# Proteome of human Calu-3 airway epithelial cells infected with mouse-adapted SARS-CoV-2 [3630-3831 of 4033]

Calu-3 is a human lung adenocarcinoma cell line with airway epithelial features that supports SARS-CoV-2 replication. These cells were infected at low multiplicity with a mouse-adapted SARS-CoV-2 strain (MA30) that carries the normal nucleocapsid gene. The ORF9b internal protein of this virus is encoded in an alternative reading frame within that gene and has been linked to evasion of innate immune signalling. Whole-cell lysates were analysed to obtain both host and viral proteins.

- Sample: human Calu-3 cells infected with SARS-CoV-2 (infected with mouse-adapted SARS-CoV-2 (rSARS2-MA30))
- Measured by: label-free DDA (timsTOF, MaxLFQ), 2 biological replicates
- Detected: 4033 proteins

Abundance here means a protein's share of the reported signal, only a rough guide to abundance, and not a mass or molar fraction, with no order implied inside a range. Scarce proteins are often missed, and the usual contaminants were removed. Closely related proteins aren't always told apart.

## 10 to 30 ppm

| gene name | protein id | description | matched species |
| --- | --- | --- | --- |
| AARS2 | Q5JTZ9 | Alanine--tRNA ligase, mitochondrial | Homo sapiens |
| ABRAXAS2 | Q15018 | BRISC complex subunit Abraxas 2 | Homo sapiens |
| ABTB2 | Q8N961 | Ankyrin repeat and BTB/POZ domain-containing protein 2 | Homo sapiens |
| ACAD11 | Q709F0 | Acyl-CoA dehydrogenase family member 11 | Homo sapiens |
| ACBD5 | Q5T8D3 | Acyl-CoA-binding domain-containing protein 5 | Homo sapiens |
| ACBD6 | Q9BR61 | Acyl-CoA-binding domain-containing protein 6 | Homo sapiens |
| AGPAT2 | O15120 | 1-acyl-sn-glycerol-3-phosphate acyltransferase beta | Homo sapiens |
| AKR1C2 | P52895 | Aldo-keto reductase family 1 member C2 | Homo sapiens |
| ALG14 | Q96F25 | UDP-N-acetylglucosamine transferase subunit ALG14 | Homo sapiens |
| AMPD2 | Q01433 | AMP deaminase 2 | Homo sapiens |
| ANAPC5 | Q9UJX4 | Anaphase-promoting complex subunit 5 | Homo sapiens |
| ANK3 | Q12955 | Ankyrin-3 | Homo sapiens |
| ANKMY2 | Q8IV38 | Ankyrin repeat and MYND domain-containing protein 2 | Homo sapiens |
| AP4E1 | Q9UPM8 | AP-4 complex subunit epsilon-1 | Homo sapiens |
| ARAP1 | Q96P48 | Arf-GAP with Rho-GAP domain, ANK repeat and PH domain-containing protein 1 | Homo sapiens |
| ARHGEF18 | Q6ZSZ5 | Rho guanine nucleotide exchange factor 18 | Homo sapiens |
| ARIH2 | O95376 | E3 ubiquitin-protein ligase ARIH2 | Homo sapiens |
| ARSA | P15289 | Arylsulfatase A | Homo sapiens |
| ASPSCR1 | Q9BZE9 | Tether containing UBX domain for GLUT4 | Homo sapiens |
| ATG16L1 | Q676U5 | Autophagy-related protein 16-1 | Homo sapiens |
| AZGP1 | P25311 | Zinc-alpha-2-glycoprotein | Homo sapiens |
| B3GNT3 | Q9Y2A9 | N-acetyllactosaminide beta-1,3-N-acetylglucosaminyltransferase 3 | Homo sapiens |
| BAG3 | O95817 | BAG family molecular chaperone regulator 3 | Homo sapiens |
| BDH2 | Q9BUT1 | Dehydrogenase/reductase SDR family member 6 | Homo sapiens |
| C2CD5 | Q86YS7 | C2 domain-containing protein 5 | Homo sapiens |
| CASTOR1 | Q8WTX7 | Cytosolic arginine sensor for mTORC1 subunit 1 | Homo sapiens |
| CBFB | Q13951 | Core-binding factor subunit beta | Homo sapiens |
| CBL | P22681 | E3 ubiquitin-protein ligase CBL | Homo sapiens |
| CCDC43 | Q96MW1 | Coiled-coil domain-containing protein 43 | Homo sapiens |
| CCNB2 | O95067 | G2/mitotic-specific cyclin-B2 | Homo sapiens |
| CCNT1 | O60563 | Cyclin-T1 | Homo sapiens |
| CCS | O14618 | Copper chaperone for superoxide dismutase | Homo sapiens |
| CD55 | P08174 | Complement decay-accelerating factor | Homo sapiens |
| CFDP1 | Q9UEE9 | Craniofacial development protein 1 | Homo sapiens |
| CHP1 | Q99653 | Calcineurin B homologous protein 1 | Homo sapiens |
| CLEC16A | Q2KHT3 | Protein CLEC16A | Homo sapiens |
| CLIP1 | P30622 | CAP-Gly domain-containing linker protein 1 | Homo sapiens |
| CLPB | Q9H078 | Mitochondrial disaggregase | Homo sapiens |
| CNOT3 | O75175 | CCR4-NOT transcription complex subunit 3 | Homo sapiens |
| COG7 | P83436 | Conserved oligomeric Golgi complex subunit 7 | Homo sapiens |
| CORO2A | Q92828 | Coronin-2A | Homo sapiens |
| CTBS | Q01459 | Di-N-acetylchitobiase | Homo sapiens |
| CWC22 | Q9HCG8 | Pre-mRNA-splicing factor CWC22 homolog | Homo sapiens |
| CWC27 | Q6UX04 | Spliceosome-associated protein CWC27 homolog | Homo sapiens |
| CWF19L1 | Q69YN2 | CWF19-like protein 1 | Homo sapiens |
| DDX41 | Q9UJV9 | Probable ATP-dependent RNA helicase DDX41 | Homo sapiens |
| DDX50 | Q9BQ39 | ATP-dependent RNA helicase DDX50 | Homo sapiens |
| DHFR | P00374 | Dihydrofolate reductase | Homo sapiens |
| DHX32 | Q7L7V1 | Putative pre-mRNA-splicing factor ATP-dependent RNA helicase DHX32 | Homo sapiens |
| DHX57 | Q6P158 | Putative ATP-dependent RNA helicase DHX57 | Homo sapiens |
| DNAJC19 | Q96DA6 | Mitochondrial import inner membrane translocase subunit TIM14 | Homo sapiens |
| DOCK1 | Q14185 | Dedicator of cytokinesis protein 1 | Homo sapiens |
| DTX3L | Q8TDB6 | E3 ubiquitin-protein ligase DTX3L | Homo sapiens |
| EDC3 | Q96F86 | Enhancer of mRNA-decapping protein 3 | Homo sapiens |
| ELMOD2 | Q8IZ81 | ELMO domain-containing protein 2 | Homo sapiens |
| EMC4 | Q5J8M3 | ER membrane protein complex subunit 4 | Homo sapiens |
| EOGT | Q5NDL2 | EGF domain-specific O-linked N-acetylglucosamine transferase | Homo sapiens |
| ESRP2 | Q9H6T0 | Epithelial splicing regulatory protein 2 | Homo sapiens |
| FAM114A2 | Q9NRY5 | Protein FAM114A2 | Homo sapiens |
| FAM120C | Q9NX05 | Constitutive coactivator of PPAR-gamma-like protein 2 | Homo sapiens |
| FARP1 | Q9Y4F1 | FERM, ARHGEF and pleckstrin domain-containing protein 1 | Homo sapiens |
| FBXL20 | Q96IG2 | F-box/LRR-repeat protein 20 | Homo sapiens |
| FN1 | P02751 | Fibronectin | Homo sapiens |
| FN3K | Q9H479 | Fructosamine-3-kinase | Homo sapiens |
| FNTB | P49356 | Protein farnesyltransferase subunit beta | Homo sapiens |
| GALT | P07902 | Galactose-1-phosphate uridylyltransferase | Homo sapiens |
| GAMT | Q14353 | Guanidinoacetate N-methyltransferase | Homo sapiens |
| GCHFR | P30047 | GTP cyclohydrolase 1 feedback regulatory protein | Homo sapiens |
| GDPGP1 | Q6ZNW5 | GDP-D-glucose phosphorylase 1 | Homo sapiens |
| GLRX | P35754 | Glutaredoxin-1 | Homo sapiens |
| GMIP | Q9P107 | GEM-interacting protein | Homo sapiens |
| GOLGA2 | Q08379 | Golgin subfamily A member 2 | Homo sapiens |
| GOLGB1 | Q14789 | Golgin subfamily B member 1 | Homo sapiens |
| GTF2H1 | P32780 | General transcription factor IIH subunit 1 | Homo sapiens |
| HDAC8 | Q9BY41 | Histone deacetylase 8 | Homo sapiens |
| HDDC3 | Q8N4P3 | Guanosine-3',5'-bis(diphosphate) 3'-pyrophosphohydrolase MESH1 | Homo sapiens |
| HPF1 | Q9NWY4 | Histone PARylation factor 1 | Homo sapiens |
| HSDL1 | Q3SXM5 | Inactive hydroxysteroid dehydrogenase-like protein 1 | Homo sapiens |
| IFI16 | Q16666 | Gamma-interferon-inducible protein 16 | Homo sapiens |
| IGF2R | P11717 | Cation-independent mannose-6-phosphate receptor | Homo sapiens |
| IMP3 | Q9NV31 | U3 small nucleolar ribonucleoprotein protein IMP3 | Homo sapiens |
| KDM2A | Q9Y2K7 | Lysine-specific demethylase 2A | Homo sapiens |
| LENG8 | Q96PV6 | Leukocyte receptor cluster member 8 | Homo sapiens |
| LIPH | Q8WWY8 | Lipase member H | Homo sapiens |
| LSM14B | Q9BX40 | Protein LSM14 homolog B | Homo sapiens |
| LSM7 | Q9UK45 | U6 snRNA-associated Sm-like protein LSm7 | Homo sapiens |
| LYN | P07948 | Tyrosine-protein kinase Lyn | Homo sapiens |
| MAP7 | Q14244 | Ensconsin | Homo sapiens |
| MAU2 | Q9Y6X3 | MAU2 chromatid cohesion factor homolog | Homo sapiens |
| ME3 | Q16798 | NADP-dependent malic enzyme, mitochondrial | Homo sapiens |
| MED1 | Q15648 | Mediator of RNA polymerase II transcription subunit 1 | Homo sapiens |
| MED14 | O60244 | Mediator of RNA polymerase II transcription subunit 14 | Homo sapiens |
| MEPCE | Q7L2J0 | 7SK snRNA methylphosphate capping enzyme | Homo sapiens |
| MNAT1 | P51948 | CDK-activating kinase assembly factor MAT1 | Homo sapiens |
| MRPL14 | Q6P1L8 | Large ribosomal subunit protein uL14m | Homo sapiens |
| MRPL32 | Q9BYC8 | Large ribosomal subunit protein bL32m | Homo sapiens |
| MRPL48 | Q96GC5 | Large ribosomal subunit protein mL48 | Homo sapiens |
| MSL1 | Q68DK7 | Male-specific lethal 1 homolog | Homo sapiens |
| MSRA | Q9UJ68 | Mitochondrial peptide methionine sulfoxide reductase | Homo sapiens |
| MST1R | Q04912 | Macrophage-stimulating protein receptor | Homo sapiens |
| MTHFD1L | Q6UB35 | Monofunctional C1-tetrahydrofolate synthase, mitochondrial | Homo sapiens |
| MTMR12 | Q9C0I1 | Myotubularin-related protein 12 | Homo sapiens |
| MTMR9 | Q96QG7 | Myotubularin-related protein 9 | Homo sapiens |
| MYL1 | P05976 | Myosin light chain 1/3, skeletal muscle isoform | Homo sapiens |
| NAA35 | Q5VZE5 | N-alpha-acetyltransferase 35, NatC auxiliary subunit | Homo sapiens |
| NAT1 | P18440 | Arylamine N-acetyltransferase 1 | Homo sapiens |
| NDUFV2 | P19404 | NADH dehydrogenase [ubiquinone] flavoprotein 2, mitochondrial | Homo sapiens |
| NEMF | O60524 | Ribosome quality control complex subunit NEMF | Homo sapiens |
| NFKBIB | Q15653 | NF-kappa-B inhibitor beta | Homo sapiens |
| NOB1 | Q9ULX3 | RNA-binding protein NOB1 | Homo sapiens |
| NOP14 | P78316 | Nucleolar protein 14 | Homo sapiens |
| NOP16 | Q9Y3C1 | Nucleolar protein 16 | Homo sapiens |
| NQO2 | P16083 | Ribosyldihydronicotinamide dehydrogenase [quinone] | Homo sapiens |
| NSUN4 | Q96CB9 | 5-cytosine rRNA methyltransferase NSUN4 | Homo sapiens |
| NSUN5 | Q96P11 | 28S rRNA (cytosine-C(5))-methyltransferase | Homo sapiens |
| NUBPL | Q8TB37 | Iron-sulfur cluster transfer protein NUBPL | Homo sapiens |
| NUDT12 | Q9BQG2 | NAD-capped RNA hydrolase NUDT12 | Homo sapiens |
| OAS1 | P00973 | 2'-5'-oligoadenylate synthase 1 | Homo sapiens |
| OXSM | Q9NWU1 | 3-oxoacyl-[acyl-carrier-protein] synthase, mitochondrial | Homo sapiens |
| PARD3 | Q8TEW0 | Partitioning defective 3 homolog | Homo sapiens |
| PARVB | Q9HBI1 | Beta-parvin | Homo sapiens |
| PCDHGB4 | Q9UN71 | Protocadherin gamma-B4 | Homo sapiens |
| PDE5A | O76074 | cGMP-specific 3',5'-cyclic phosphodiesterase | Homo sapiens |
| PEX14 | O75381 | Peroxisomal membrane protein PEX14 | Homo sapiens |
| PIH1D1 | Q9NWS0 | PIH1 domain-containing protein 1 | Homo sapiens |
| PIP4K2A | P48426 | Phosphatidylinositol 5-phosphate 4-kinase type-2 alpha | Homo sapiens |
| PKN1 | Q16512 | Serine/threonine-protein kinase N1 | Homo sapiens |
| PLEKHA2 | Q9HB19 | Pleckstrin homology domain-containing family A member 2 | Homo sapiens |
| POLB | P06746 | DNA polymerase beta | Homo sapiens |
| POLR1F | Q3B726 | DNA-directed RNA polymerase I subunit RPA43 | Homo sapiens |
| PPM1F | P49593 | Protein phosphatase 1F | Homo sapiens |
| PREPL | Q4J6C6 | Prolyl endopeptidase-like | Homo sapiens |
| PRKCG | P05129 | Protein kinase C gamma type | Homo sapiens |
| RAB12 | Q6IQ22 | Ras-related protein Rab-12 | Homo sapiens |
| RAB43 | Q86YS6 | Ras-related protein Rab-43 | Homo sapiens |
| RAI14 | Q9P0K7 | Ankycorbin | Homo sapiens |
| RALGAPA2 | Q2PPJ7 | Ral GTPase-activating protein subunit alpha-2 | Homo sapiens |
| RAPGEF6 | Q8TEU7 | Rap guanine nucleotide exchange factor 6 | Homo sapiens |
| RBBP5 | Q15291 | Retinoblastoma-binding protein 5 | Homo sapiens |
| RBM12B | Q8IXT5 | RNA-binding protein 12B | Homo sapiens |
| RBM28 | Q9NW13 | RNA-binding protein 28 | Homo sapiens |
| RBM33 | Q96EV2 | RNA-binding protein 33 | Homo sapiens |
| RBM7 | Q9Y580 | RNA-binding protein 7 | Homo sapiens |
| REEP3 | Q6NUK4 | Receptor expression-enhancing protein 3 | Homo sapiens |
| rep | P0DTD1 | Replicase polyprotein 1ab | Severe acute respiratory syndrome coronavirus 2 |
| RFT1 | Q96AA3 | Man(5)GlcNAc(2)-PP-dolichol translocation protein RFT1 | Homo sapiens |
| RFX1 | P22670 | MHC class II regulatory factor RFX1 | Homo sapiens |
| RHOT2 | Q8IXI1 | Mitochondrial Rho GTPase 2 | Homo sapiens |
| RMDN3 | Q96TC7 | Regulator of microtubule dynamics protein 3 | Homo sapiens |
| RNF128 | Q8TEB7 | E3 ubiquitin-protein ligase RNF128 | Homo sapiens |
| RNF31 | Q96EP0 | E3 ubiquitin-protein ligase RNF31 | Homo sapiens |
| ROCK2 | O75116 | Rho-associated protein kinase 2 | Homo sapiens |
| RPAP3 | Q9H6T3 | RNA polymerase II-associated protein 3 | Homo sapiens |
| RPF1 | Q9H9Y2 | Ribosome production factor 1 | Homo sapiens |
| RRAS2 | P62070 | Ras-related protein R-Ras2 | Homo sapiens |
| RRP1B | Q14684 | Ribosomal RNA processing protein 1 homolog B | Homo sapiens |
| RUFY1 | Q96T51 | RUN and FYVE domain-containing protein 1 | Homo sapiens |
| SCRN2 | Q96FV2 | Secernin-2 | Homo sapiens |
| SCRN3 | Q0VDG4 | Secernin-3 | Homo sapiens |
| SDHD | O14521 | Succinate dehydrogenase [ubiquinone] cytochrome b small subunit, mitochondrial | Homo sapiens |
| SH3BP1 | Q9Y3L3 | SH3 domain-binding protein 1 | Homo sapiens |
| SIRT5 | Q9NXA8 | NAD-dependent protein deacylase sirtuin-5, mitochondrial | Homo sapiens |
| SKP1 | P63208 | S-phase kinase-associated protein 1 | Homo sapiens |
| SLC12A9 | Q9BXP2 | Solute carrier family 12 member 9 | Homo sapiens |
| SLC25A20 | O43772 | Mitochondrial carnitine/acylcarnitine carrier protein | Homo sapiens |
| SLC4A10 | Q6U841 | Sodium-driven chloride bicarbonate exchanger | Homo sapiens |
| SLC4A2 | P04920 | Anion exchange protein 2 | Homo sapiens |
| SLC9A6 | Q92581 | Sodium/hydrogen exchanger 6 | Homo sapiens |
| SLFN11 | Q7Z7L1 | Schlafen family member 11 | Homo sapiens |
| SMG5 | Q9UPR3 | Nonsense-mediated mRNA decay factor SMG5 | Homo sapiens |
| SNX4 | O95219 | Sorting nexin-4 | Homo sapiens |
| SPINT1 | O43278 | Kunitz-type protease inhibitor 1 | Homo sapiens |
| SPP1 | P10451 | Osteopontin | Homo sapiens |
| SRA1 | Q9HD15 | Steroid receptor RNA activator 1 | Homo sapiens |
| SRCIN1 | Q9C0H9 | SRC kinase signaling inhibitor 1 | Homo sapiens |
| SRGAP1 | Q7Z6B7 | SLIT-ROBO Rho GTPase-activating protein 1 | Homo sapiens |
| SRSF5 | Q13243 | Serine/arginine-rich splicing factor 5 | Homo sapiens |
| STK38 | Q15208 | Serine/threonine-protein kinase 38 | Homo sapiens |
| STRBP | Q96SI9 | Spermatid perinuclear RNA-binding protein | Homo sapiens |
| STX4 | Q12846 | Syntaxin-4 | Homo sapiens |
| SULT1A3 | P0DMM9 | Sulfotransferase 1A3 | Homo sapiens |
| TACC1 | O75410 | Transforming acidic coiled-coil-containing protein 1 | Homo sapiens |
| TAX1BP3 | O14907 | Tax1-binding protein 3 | Homo sapiens |
| TBC1D2B | Q9UPU7 | TBC1 domain family member 2B | Homo sapiens |
| TCF20 | Q9UGU0 | Transcription factor 20 | Homo sapiens |
| TJP3 | O95049 | Tight junction protein ZO-3 | Homo sapiens |
| TMC4 | Q7Z404 | Voltage-gated chloride channel TMC4 | Homo sapiens |
| TMEM259 | Q4ZIN3 | Membralin | Homo sapiens |
| TRIM33 | Q9UPN9 | E3 ubiquitin-protein ligase TRIM33 | Homo sapiens |
| TRIP4 | Q15650 | Activating signal cointegrator 1 | Homo sapiens |
| TRNT1 | Q96Q11 | CCA tRNA nucleotidyltransferase 1, mitochondrial | Homo sapiens |
| TSPAN6 | O43657 | Tetraspanin-6 | Homo sapiens |
| TTC38 | Q5R3I4 | Tetratricopeptide repeat protein 38 | Homo sapiens |
| TTPAL | Q9BTX7 | Alpha-tocopherol transfer protein-like | Homo sapiens |
| UCK2 | Q9BZX2 | Uridine-cytidine kinase 2 | Homo sapiens |
| UQCC2 | Q9BRT2 | Ubiquinol-cytochrome c reductase complex assembly factor 2 | Homo sapiens |
| WDR4 | P57081 | tRNA (guanine-N(7)-)-methyltransferase non-catalytic subunit WDR4 | Homo sapiens |
| WNK1 | Q9H4A3 | Serine/threonine-protein kinase WNK1 | Homo sapiens |
| XPO4 | Q9C0E2 | Exportin-4 | Homo sapiens |
| YIF1B | Q5BJH7 | Protein YIF1B | Homo sapiens |
| ZCCHC8 | Q6NZY4 | Zinc finger CCHC domain-containing protein 8 | Homo sapiens |
| ZNF148 | Q9UQR1 | Zinc finger protein 148 | Homo sapiens |